# rps2, 30S ribosomal protein S2, Haloferax volcanii

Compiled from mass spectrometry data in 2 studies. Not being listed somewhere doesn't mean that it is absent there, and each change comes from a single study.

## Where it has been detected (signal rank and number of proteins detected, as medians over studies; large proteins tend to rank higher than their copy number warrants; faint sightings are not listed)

- cultured cells	rank 96 of 2200 (1 study)

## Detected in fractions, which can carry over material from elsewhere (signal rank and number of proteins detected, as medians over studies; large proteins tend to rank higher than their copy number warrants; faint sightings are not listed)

- cultured cells, soluble fraction	rank 29 of 2200 (1 study)
- cultured cells, membranes	rank 41 of 2200 (1 study)